Pnmal2, PNMA-like 2 in Mus musculus

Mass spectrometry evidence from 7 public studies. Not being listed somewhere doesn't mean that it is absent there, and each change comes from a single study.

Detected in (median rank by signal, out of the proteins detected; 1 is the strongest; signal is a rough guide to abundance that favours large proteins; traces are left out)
- midbrain: rank 1300 of 5100 (1 study)
- olfactory bulb: rank 1200 of 2800 (1 study)
- thalamus: rank 2800 of 8800 (1 study)
- prefrontal cortex: rank 2800 of 6200 (1 study)
- pancreatic islets: rank 2900 of 5900 (1 study)
- hypothalamus: rank 3400 of 6000 (1 study)
- cultured hippocampal neurons: rank 2900 of 4400 (1 study)